== eci1 (Enoyl-CoA delta isomerase 1, mitochondrial), Danio rerio ==

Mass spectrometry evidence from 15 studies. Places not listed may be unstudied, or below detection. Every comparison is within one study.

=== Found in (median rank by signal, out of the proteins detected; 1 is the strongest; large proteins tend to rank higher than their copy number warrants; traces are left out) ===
- ventricle | rank 120 of 5000 (1 study)
- atrium | rank 140 of 5300 (1 study)
- heart | rank 100 of 1200 (1 study)
- liver | rank 240 of 3000 (2 studies, 210 to 270)
- heart ventricle | rank 120 of 440 (1 study)
- heart atrium | rank 170 of 830 (1 study)
- larva | rank 780 of 6000 (1 study)
- larval trunk | rank 800 of 5700 (1 study)
- sperm | rank 760 of 4700 (1 study)
- PAC2 cells | rank 1100 of 6400 (1 study)
- medulla oblongata | rank 380 of 580 (1 study)
- embryo | rank 1600 of 7700 (1 study)
- testis | rank 630 of 1100 (1 study)
- eye | rank 1000 of 2700 (1 study)
- endothelial cells | rank 880 of 2000 (1 study)

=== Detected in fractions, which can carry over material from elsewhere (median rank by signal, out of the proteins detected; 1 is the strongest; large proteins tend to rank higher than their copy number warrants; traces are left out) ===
- skeletal muscle, mitochondria | rank 120 of 1100 (1 study)

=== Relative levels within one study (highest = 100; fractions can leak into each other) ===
- fractions of heart ventricle: whole 100, decellularized extracellular matrix 62, half-decellularized extracellular matrix 48

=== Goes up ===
- day 28 (late stationary phase) vs day 4 (early exponential phase) — zebrafish PAC2 embryonic cell line cultured cells — 2-fold (n=3)
- day 18 (early stationary phase) vs day 7 (mid-exponential phase) — zebrafish PAC2 embryonic cell line cultured cells — 1.7-fold (n=3)